## Ethylmalonyl-CoA decarboxylase (Echdc1) in Mus musculus [Q9D9V3] (entries 1 to 164 of 328)

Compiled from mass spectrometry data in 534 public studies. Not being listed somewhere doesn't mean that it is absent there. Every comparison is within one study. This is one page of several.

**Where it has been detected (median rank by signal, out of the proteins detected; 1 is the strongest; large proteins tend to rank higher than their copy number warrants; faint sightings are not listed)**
- subcutaneous white adipose tissue | no. 200 of 6100 (3 studies, 200 to 420)
- adipose tissue | no. 220 of 6500 (1 study)
- gonadal adipose tissue | no. 230 of 6400 (1 study)
- gonadal white adipocytes | no. 420 of 7600 (1 study)
- brown adipose tissue | no. 320 of 3800 (12 studies, middle half 200 to 380)
- midbrain | no. 380 of 5100 (1 study)
- epididymal white adipose tissue | no. 470 of 4800 (5 studies, 380 to 670)
- subcutaneous adipose tissue | no. 700 of 6200 (2 studies, 200 to 1200)
- tendon | no. 690 of 3600 (1 study)
- skin | no. 590 of 2600 (3 studies, 230 to 1100)
- liver | no. 840 of 4800 (90 studies, middle half 690 to 1100)
- visceral adipose tissue | no. 980 of 6300 (2 studies, 220 to 1700)
- thymus | no. 1100 of 7900 (2 studies, 780 to 1400)
- submandibular gland | no. 800 of 3900 (1 study)
- muscle | no. 770 of 3500 (1 study)
- forebrain | no. 1200 of 7600 (1 study)
- sperm | no. 900 of 4200 (3 studies, 900 to 1500)
- pancreas | no. 1200 of 7000 (3 studies, 1200 to 1800)
- aorta | no. 1000 of 4400 (3 studies, 580 to 2600)
- spinal cord stem cell cultures | no. 1100 of 4900 (1 study)
- peripheral nerve | no. 860 of 2900 (1 study)
- lung tumor | no. 1200 of 5500 (1 study)
- thalamus | no. 1500 of 8800 (1 study)
- paw skin | no. 1400 of 6900 (2 studies, 1100 to 1700)
- kidney tubules | no. 1300 of 6100 (2 studies, 1300 to 1400)
- spinal cord | no. 980 of 3300 (5 studies, 680 to 1600)
- B16-F10 cells | no. 1500 of 7400 (1 study)
- astrocytes | no. 1400 of 6800 (2 studies, 750 to 2100)
- kidney | no. 1300 of 5100 (27 studies, middle half 1000 to 1700)
- sciatic nerve | no. 1300 of 5500 (6 studies, 1000 to 2200)
- tear fluid | no. 650 of 1300 (2 studies, 560 to 740)
- brainstem | no. 1300 of 5000 (2 studies, 1000 to 1500)
- nucleus accumbens | no. 1300 of 5400 (1 study)
- spinal cord neural stem cells | no. 1300 of 5400 (1 study)
- thoracic aorta | no. 1700 of 7900 (1 study)
- nucleus pulposus | no. 1300 of 4300 (1 study)
- hypothalamus | no. 1400 of 5000 (8 studies, middle half 1000 to 1700)
- stomach | no. 1700 of 7700 (3 studies, 1300 to 2200)
- C2C12 cells | no. 1600 of 6100 (2 studies, 1500 to 1700)
- hepatocytes | no. 1300 of 3900 (5 studies, 480 to 2100)
- right atrium | no. 1500 of 5500 (2 studies, 950 to 2100)
- primary hepatocytes | no. 1500 of 4900 (2 studies, 830 to 2100)
- mini-oocytes | no. 1600 of 6000 (1 study)
- cortex | no. 1600 of 5400 (2 studies, 1100 to 2100)
- cerebellum | no. 1400 of 4500 (10 studies, middle half 1300 to 2100)
- heart left ventricle | no. 1500 of 5000 (3 studies, 1000 to 1900)
- large intestine | no. 1900 of 7300 (1 study)
- intestinal organoids | no. 1600 of 5300 (2 studies, 870 to 2300)
- immortalized bone marrow-derived macrophages | no. 1600 of 5400 (2 studies, 1500 to 1700)
- back skin dermis | no. 970 of 1900 (1 study)
- oocytes | no. 1300 of 3600 (3 studies, 1300 to 1600)
- pancreatic islets | no. 1700 of 5900 (5 studies, 1400 to 3600)
- ear dermis | no. 1000 of 2000 (1 study)
- back skin | no. 1400 of 3600 (1 study)
- 2-cell embryo | no. 1100 of 2200 (1 study)
- alveolar macrophages | no. 1500 of 4000 (1 study)
- intestinal epithelial cells | no. 2000 of 7300 (1 study)
- quadriceps muscle | no. 1600 of 4700 (2 studies, 540 to 2600)
- left atrium | no. 1700 of 5300 (2 studies, 1000 to 2400)
- full-grown oocytes | no. 1500 of 3800 (2 studies, 1400 to 1500)
- saliva | no. 1200 of 2700 (1 study)
- lens fiber cells | no. 1200 of 2300 (1 study)
- cortical thymic epithelial cells | no. 1300 of 2900 (1 study)
- brain | no. 1800 of 5500 (38 studies, middle half 1500 to 2300)
- heart | no. 1600 of 4200 (25 studies, middle half 1400 to 2100)
- 3T3-L1 adipocytes | no. 1300 of 3000 (1 study)
- sublingual gland | no. 1500 of 3900 (1 study)
- olfactory bulb | no. 1300 of 2800 (1 study)
- left ventricle | no. 1700 of 4900 (4 studies, 1200 to 2000)
- muscle stem cells | no. 1900 of 5900 (2 studies, 1000 to 2800)
- rectus femoris muscle | no. 1300 of 2700 (1 study)
- ventral tegmental area | no. 1500 of 3200 (1 study)
- diaphragm | no. 2000 of 6100 (1 study)
- cardiomyocytes | no. 1600 of 3900 (2 studies, 1200 to 2000)
- gastric epithelial cells | no. 1700 of 4400 (1 study)
- hippocampus | no. 1800 of 4800 (30 studies, middle half 1300 to 2100)
- MII oocytes | no. 1900 of 5200 (3 studies, 1400 to 2500)
- dorsal root ganglion | no. 2300 of 7900 (3 studies, 2300 to 3400)
- cortical cultures | no. 1700 of 4200 (1 study)
- small intestine epithelium | no. 1700 of 4200 (2 studies, 1300 to 2100)
- podocytes | no. 2300 of 7400 (1 study)
- colon (Mus musculus with Citrobacter rodentium) | no. 1800 of 4700 (1 study)
- intestine | no. 2400 of 7600 (3 studies, 1400 to 3800)
- pancreatic cancer organoids | no. 1900 of 5100 (1 study)
- cancer-associated fibroblasts | no. 2000 of 5500 (1 study)
- right ventricle | no. 1900 of 4900 (3 studies, 1100 to 2000)
- GT1-7 cells | no. 1700 of 3700 (1 study)
- kidney (Mus musculus with Mouse kidney parvovirus) | no. 1200 of 2100 (1 study)
- hippocampal neurons | no. 2300 of 7300 (2 studies, 1200 to 3500)
- B16 cells | no. 2100 of 5600 (1 study)
- ileum | no. 1700 of 3800 (2 studies, 820 to 2600)
- Th17 cells | no. 1900 of 4600 (2 studies, 1800 to 2000)
- soleus muscle | no. 1900 of 4800 (5 studies, 1400 to 2600)
- lung fibroblasts | no. 2300 of 7100 (1 study)
- retina | no. 1900 of 4600 (8 studies, middle half 1600 to 2500)
- small intestine | no. 2200 of 6000 (2 studies, 1800 to 2500)
- prefrontal cortex | no. 2100 of 5600 (4 studies, 1900 to 2600)
- lung | no. 2200 of 6300 (15 studies, middle half 2100 to 3000)
- jejunum | no. 2100 of 5400 (3 studies, 1400 to 2300)
- pancreatic epithelial cells | no. 2100 of 5400 (1 study)
- skeletal muscle | no. 1700 of 3600 (9 studies, middle half 1600 to 1800)
- late 2-cell embryo | no. 2100 of 5200 (2 studies, 1800 to 2300)
- iKras PDAC cells | no. 2100 of 5100 (1 study)
- kidney glomerulus | no. 2700 of 8800 (1 study)
- spleen | no. 2500 of 7500 (9 studies, middle half 2000 to 3200)
- RAW264.7 cells | no. 2100 of 5300 (3 studies, 1700 to 3300)
- Paneth cells | no. 2000 of 4600 (1 study)
- glomerulus | no. 1900 of 4100 (4 studies, 1000 to 2600)
- 1-cell embryo | no. 1500 of 2500 (1 study)
- splenic red pulp macrophages | no. 2400 of 6400 (1 study)
- IMG microglial cells | no. 2600 of 7700 (2 studies, 2400 to 2900)
- Paneth cells (Mus musculus with Salmonella enterica) | no. 2000 of 4600 (1 study)
- lymph node T cells | no. 2500 of 7000 (1 study)
- late 1-cell embryo | no. 2200 of 5200 (2 studies, 1700 to 2700)
- tibialis anterior muscle | no. 1600 of 2800 (1 study)
- reprogrammed hepatocytes | no. 1900 of 3800 (1 study)
- gastrocnemius muscle | no. 2100 of 4700 (2 studies, 1600 to 2600)
- glomeruli | no. 3000 of 9700 (1 study)
- forepaw | no. 1800 of 3500 (1 study)
- neural retina | no. 2400 of 6200 (2 studies, 2200 to 2700)
- cortical cultures (Mus musculus with Human alphaherpesvirus 1) | no. 2000 of 4100 (1 study)
- granulosa cells | no. 1800 of 3200 (1 study)
- 8-cell embryo | no. 1900 of 3900 (2 studies, 1500 to 2400)
- cortical GFP-negative cells | no. 2000 of 3900 (2 studies, 1900 to 2000)
- RAW264.7 cells (Mus musculus with Streptococcus suis) | no. 1700 of 2800 (1 study)
- corpus callosum | no. 2300 of 5100 (2 studies, 2000 to 2500)
- cerebral cortex | no. 2600 of 6500 (10 studies, middle half 2200 to 2800)
- mIMCD3 cells | no. 2400 of 5400 (1 study)
- activated splenocytes | no. 2300 of 5000 (1 study)
- NCU10K cells | no. 1900 of 3600 (1 study)
- activated B cells | no. 2900 of 7800 (2 studies, 2800 to 3000)
- colon epithelial cells | no. 2500 of 5800 (4 studies, 2000 to 2800)
- proximal colon | no. 2500 of 5900 (1 study)
- immortalized macrophages | no. 2300 of 4900 (1 study)
- Ba/F3 cells | no. 2300 of 4900 (3 studies, 2000 to 3700)
- morula | no. 2200 of 4300 (2 studies, 1700 to 2700)
- inhibitory forebrain neurons | no. 2000 of 3800 (1 study)
- distal colon | no. 2600 of 6000 (1 study)
- skin fibroblasts | no. 2500 of 5400 (1 study)
- striatum | no. 2600 of 5700 (7 studies, 590 to 3800)
- ML-1 cells | no. 2900 of 7000 (1 study)
- primary myoblasts | no. 2700 of 6000 (1 study)
- mammary xenograft tumor (Homo sapiens with Mus musculus) | no. 3100 of 8100 (1 study)
- NSC-34 cells | no. 2800 of 6300 (1 study)
- bEnd.3 cells | no. 2600 of 5300 (2 studies, 2200 to 3000)
- naive CD4+ T cells | no. 2300 of 4200 (2 studies, 2200 to 2400)
- cytotoxic T cells | no. 2900 of 6800 (2 studies, 2700 to 3200)
- MIN6 cells | no. 3300 of 8300 (1 study)
- N9 microglia | no. 2900 of 6300 (1 study)
- BV-2 cells | no. 3000 of 7100 (2 studies, 2400 to 3700)
- microglia | no. 2900 of 6300 (7 studies, 2300 to 3500)
- neural stem cells | no. 2600 of 5200 (2 studies, 840 to 4400)
- C2C12 myotubes | no. 2700 of 5300 (2 studies, 1300 to 4100)
- activated CD4+ T cells | no. 2400 of 4400 (1 study)
- mast cells | no. 3000 of 6600 (1 study)
- LM3 cells | no. 2800 of 5800 (1 study)
- CLU177 cells | no. 2400 of 4100 (1 study)
- cortical neurons | no. 2900 of 6200 (2 studies, 2200 to 3700)
- NIH-3T3 cells | no. 3100 of 6800 (3 studies, 2800 to 3500)
- colon | no. 2500 of 4400 (8 studies, middle half 1400 to 3000)
- lens | no. 2100 of 3100 (2 studies, 2000 to 2100)
- KPK cells | no. 2300 of 3700 (1 study)
- CD8+ T cells | no. 3100 of 6800 (9 studies, middle half 2700 to 3800)
- brain endothelial cells | no. 2800 of 5500 (3 studies, 1600 to 3400)